== AVIL Advillin in Homo sapiens ==

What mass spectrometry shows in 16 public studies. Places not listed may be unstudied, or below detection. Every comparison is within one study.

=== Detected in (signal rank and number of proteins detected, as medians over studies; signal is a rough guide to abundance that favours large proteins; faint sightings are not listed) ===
WaGa cells (Homo sapiens with Merkel cell polyomavirus): #390 of 4200 (1 study)
PeTa cells: #560 of 3700 (1 study)
trigeminal ganglion: #730 of 2300 (1 study)
Merkel cell carcinoma xenograft tumor (Homo sapiens with Mus musculus): #2000 of 11000 (1 study)
glioblastoma: #3300 of 8300 (2 studies, 470 to 6000)
temporal artery: #2600 of 4200 (1 study)
brainstem: #2700 of 4000 (1 study)
colon goblet cells: #3700 of 6800 (1 study)
colon organoids: #4000 of 7400 (1 study)
midbrain organoids: #4300 of 6300 (1 study)
pancreas: #4300 of 6200 (1 study)

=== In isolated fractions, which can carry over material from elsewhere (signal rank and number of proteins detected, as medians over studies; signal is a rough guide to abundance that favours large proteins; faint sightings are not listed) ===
spinal cord, synaptoneurosomes: #490 of 5500 (1 study)

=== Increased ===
human NCI-H510 small cell lung cancer cells with doxycycline-inducible ONECUT2; ONECUT2 induction with doxycycline vs uninduced: quantified only in ONECUT2 induced (n=4)

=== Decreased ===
human MDA-MB-231 triple-negative breast cancer cells; cisplatin-resistant vs cisplatin-sensitive: 1.9-fold (n=3)
human MDA-MB-231 triple-negative breast cancer cells; cisplatin-resistant vs cisplatin-sensitive: 2.2-fold (n=3)
human MKL-1 Merkel cell carcinoma cells; TA shRNA knockdown vs wild type (10 days): 2.2-fold (n=3)
human U251 glioblastoma cells under continuous temozolomide treatment; temozolomide for 6 days vs untreated: 1.5-fold (n=5)
human WaGa Merkel cell carcinoma cells; TA shRNA knockdown vs no knockdown, both with doxycycline for 9 days: 21-fold (n=3)
human WaGa Merkel cell carcinoma cells; TA shRNA knockdown vs wild type (10 days): 120-fold (n=3)